**SUS6 (Sucrose synthase 6), Oryza sativa [Q6K973]**

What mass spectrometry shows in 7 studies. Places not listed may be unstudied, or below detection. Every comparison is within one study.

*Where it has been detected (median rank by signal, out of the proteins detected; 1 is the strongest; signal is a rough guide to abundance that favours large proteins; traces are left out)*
* leaf  no. 1100 of 6200 (5 studies, 540 to 3600)
* shoot (Oryza sativa with Rhizoctonia solani)  no. 1200 of 4300 (1 study)
* leaf (Oryza sativa with Magnaporthe oryzae)  no. 920 of 2300 (1 study)
* shoot  no. 1400 of 4300 (1 study)
* seedling  no. 2400 of 4200 (1 study)

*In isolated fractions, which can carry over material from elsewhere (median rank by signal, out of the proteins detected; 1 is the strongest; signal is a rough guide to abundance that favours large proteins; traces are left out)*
* shoot, extracellular vesicles  no. 790 of 3900 (1 study)
* shoot, extracellular vesicles (Oryza sativa with Rhizoctonia solani)  no. 800 of 3300 (1 study)